Slc8b1, Mitochondrial sodium/calcium exchanger protein in Mus musculus

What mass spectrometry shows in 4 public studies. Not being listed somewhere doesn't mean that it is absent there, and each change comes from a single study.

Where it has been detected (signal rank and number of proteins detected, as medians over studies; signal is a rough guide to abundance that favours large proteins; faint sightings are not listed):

• spinal cord macrophages — rank 5400 of 8400 (1 study)

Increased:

• 2% cholesterol vs none, both Coasy ASO on CDAHFD [liver of mice]: 1.7× (n=6)

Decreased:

• Zbed6 knockout vs wild type [C2C12 mouse myoblast cells]: 1.7×
• wild-type C. rodentium-attached cells (6 dpi) vs uninfected [EpCAM+ colonic epithelial cells sorted from distal colon of C57BL/6 mice]: 1.7× (n=3)
• CRM12 C. rodentium-attached cells (6 dpi) vs uninfected [EpCAM+ colonic epithelial cells sorted from distal colon of C57BL/6 mice]: 1.5× (n=3)